# swd3 (Set1 complex component swd3) in Schizosaccharomyces pombe [O43017]

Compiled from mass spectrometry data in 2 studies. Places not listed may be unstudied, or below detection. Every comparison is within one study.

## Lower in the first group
* phosphate-free medium for 12 h vs before starvation, in Schizosaccharomyces pombe whole-cell lysates: 1.3x
* phosphate-free medium for 24 h vs before starvation, in Schizosaccharomyces pombe whole-cell lysates: 1.3x

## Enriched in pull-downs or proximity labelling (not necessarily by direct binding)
* Epe1-GFP pull-down vs untagged control, in anti-GFP pull-downs from Schizosaccharomyces pombe cells: quantified only in Epe1-GFP (n=3)